Title: clpB – Chaperone protein ClpB in Mycolicibacterium smegmatis

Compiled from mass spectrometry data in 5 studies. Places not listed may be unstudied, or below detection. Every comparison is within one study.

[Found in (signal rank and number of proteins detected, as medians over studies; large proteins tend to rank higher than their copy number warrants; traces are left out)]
  cultured cells | no. 340 of 3200 (4 studies, 54 to 620)

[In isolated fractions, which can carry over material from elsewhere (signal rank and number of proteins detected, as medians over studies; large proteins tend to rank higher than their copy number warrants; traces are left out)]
  cultured cells, soluble fraction | no. 71 of 1600 (1 study)
  cultured cells, ribosomes | no. 120 of 3100 (1 study)

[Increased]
  Mycolicibacterium smegmatis MC2 155 cultures grown in 7H9 medium | heat shock 45 °C for 3 h vs 37 °C, wild type | 2.8-fold (n=3)